# NCEH1, Neutral cholesterol ester hydrolase 1 in Macaca fascicularis

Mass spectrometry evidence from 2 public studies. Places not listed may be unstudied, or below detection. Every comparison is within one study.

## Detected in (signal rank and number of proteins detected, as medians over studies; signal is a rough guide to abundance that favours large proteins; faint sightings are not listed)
cerebral cortex [no. 1000 of 5300 (1 study)]
spinal cord [no. 1500 of 5200 (1 study)]

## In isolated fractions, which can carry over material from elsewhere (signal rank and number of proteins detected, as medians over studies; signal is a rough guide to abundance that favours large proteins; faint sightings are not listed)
cerebral cortex, synaptosomes [no. 860 of 7900 (1 study)]